== Glycine max LOC100808230 Cytosol aminopeptidase domain-containing protein ==

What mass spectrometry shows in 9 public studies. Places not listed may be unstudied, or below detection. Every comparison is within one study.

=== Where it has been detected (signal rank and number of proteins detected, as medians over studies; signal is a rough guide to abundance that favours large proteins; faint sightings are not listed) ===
• radicle: rank 87 of 3100 (1 study)
• alternative protein food: rank 160 of 4300 (1 study)
• tofu: rank 120 of 1300 (1 study)
• root: rank 260 of 5500 (1 study)
• leaf: rank 160 of 1800 (4 studies, 82 to 180)
• miso (microbial community with Glycine max): rank 160 of 1200 (1 study)
• seed: rank 280 of 3500 (1 study)
• leaf (Glycine max with Tetranychus urticae): rank 220 of 840 (1 study)
• tempeh (microbial community with Glycine max): rank 500 of 1100 (1 study)